TUFM (Elongation factor Tu, mitochondrial), Gallus gallus

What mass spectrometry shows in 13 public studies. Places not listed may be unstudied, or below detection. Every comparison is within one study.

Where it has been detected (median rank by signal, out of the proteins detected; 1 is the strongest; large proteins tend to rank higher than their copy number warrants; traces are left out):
• DT40 cells  rank 140 of 5100 (2 studies, 93 to 180)
• chondrogenic micromass culture  rank 240 of 5900 (1 study)
• brain  rank 310 of 6300 (1 study)
• liver  rank 230 of 3300 (2 studies, 170 to 300)
• midbrain  rank 390 of 5800 (1 study)
• skeletal muscle  rank 250 of 1000 (1 study)
• bursa of Fabricius (Gallus gallus with Reticuloendotheliosis virus)  rank 620 of 5600 (1 study)
• breast muscle  rank 510 of 1300 (1 study)
• embryonic fibroblasts  rank 940 of 2300 (1 study)
• egg tooth  rank 990 of 1400 (1 study)
• upper beak epithelium  rank 1000 of 1500 (1 study)

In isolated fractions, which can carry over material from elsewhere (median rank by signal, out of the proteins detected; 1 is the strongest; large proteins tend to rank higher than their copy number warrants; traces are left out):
• pectoralis major muscle, sarcoplasmic reticulum  rank 150 of 1700 (1 study)
• DT40 cells, chromatin  rank 460 of 4200 (1 study)

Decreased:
• chondrogenic micromass cultures from chicken embryonic limb bud chondroprogenitor cells; day 6 vs day 1 of chondrogenic culture: 1.9x (n=3)

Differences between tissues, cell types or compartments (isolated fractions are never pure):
• Gallus gallus embryo cells; migrasomes (trypsin) vs cell body: 2x higher (n=2)